**cam2 (Myosin 1 light chain cam2), Schizosaccharomyces pombe**

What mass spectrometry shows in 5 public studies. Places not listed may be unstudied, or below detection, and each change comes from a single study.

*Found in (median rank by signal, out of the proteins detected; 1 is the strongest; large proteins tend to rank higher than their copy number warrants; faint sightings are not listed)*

cultured cells; rank 640 of 1800 (4 studies, 590 to 790)

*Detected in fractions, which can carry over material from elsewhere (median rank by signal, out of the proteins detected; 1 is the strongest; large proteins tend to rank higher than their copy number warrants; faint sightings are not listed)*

cultured cells, culture medium; rank 270 of 2800 (1 study)

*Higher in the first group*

phosphate starvation for 12 h vs phosphate-replete medium, in culture medium of Schizosaccharomyces pombe cells grown in defined synthetic medium for 12 h: 1.6× (n=3)